**arginine kinase (CELE_W10C8.5), Caenorhabditis elegans**

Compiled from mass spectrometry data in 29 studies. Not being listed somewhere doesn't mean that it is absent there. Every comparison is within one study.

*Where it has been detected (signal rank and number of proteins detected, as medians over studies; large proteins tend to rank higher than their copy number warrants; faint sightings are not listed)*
dauer larva	#95 of 3100 (1 study)
whole animal	#110 of 3300 (4 studies, 79 to 2000)
whole worm	#84 of 1400 (1 study)
larva	#240 of 3300 (1 study)
whole organism	#260 of 3800 (7 studies, 84 to 2400)
L4 larva	#180 of 1700 (1 study)
adult worm	#240 of 2100 (1 study)
whole body	#350 of 3300 (8 studies, middle half 310 to 460)
young adult	#370 of 3000 (4 studies, 100 to 740)
intestine	#370 of 2100 (1 study)
gonad	#700 of 2500 (1 study)

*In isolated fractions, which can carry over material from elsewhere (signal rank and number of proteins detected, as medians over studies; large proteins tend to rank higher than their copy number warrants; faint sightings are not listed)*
whole-animal lysate, insoluble fraction	#78 of 2700 (1 study)
whole-animal lysate, soluble fraction	#120 of 4000 (1 study)
whole animal, insoluble fraction	#210 of 3900 (1 study)

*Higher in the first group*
whole adult C. elegans worms; daf-2(e1370) vs wild type, both at day 15 of adulthood: 1.6× (n=4)
whole day 5 adult Caenorhabditis elegans worms; rpn-6 RNAi vs empty vector RNAi: 1.8× (n=3)

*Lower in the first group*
whole daf-2(e1370) mutant Caenorhabditis elegans larvae; L3 larvae (exiting dauer) vs dauer larvae: 2.3× (n=3)
insoluble protein aggregates from Caenorhabditis elegans; day 6 vs day 0, wild type: 2× (n=3)
insoluble fraction of lysate from non-synchronized hsp-17 deletion Caenorhabditis elegans heated at 37 °C; added Sip1 vs no added chaperone: 1.7× (n=4)
whole adult C. elegans worms; day 5 vs day 1 of adulthood, wild type: 2× (n=4)
whole adult C. elegans worms; day 15 vs day 1 of adulthood, wild type: 4.5× (n=4)
whole adult Caenorhabditis elegans worms fed E. coli HT115; adult day 12 vs adult day 2, both control RNAi: 1.6× (n=5)
whole 4-day-old adult Caenorhabditis elegans EG1285 unc-47p::GFP GABAergic reporter worms; 200 µg/mL silica nanoparticles vs water mock control: 1.9× (n=6)

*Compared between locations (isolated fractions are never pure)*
Caenorhabditis elegans; gonad vs intestine, single-worm tissue: 3.3× lower (n=6)
Caenorhabditis elegans; gonad vs intestine, tissue pooled from five worms: 5.2× lower (n=4)
Caenorhabditis elegans; gonad vs intestine: 5.4× lower (n=3)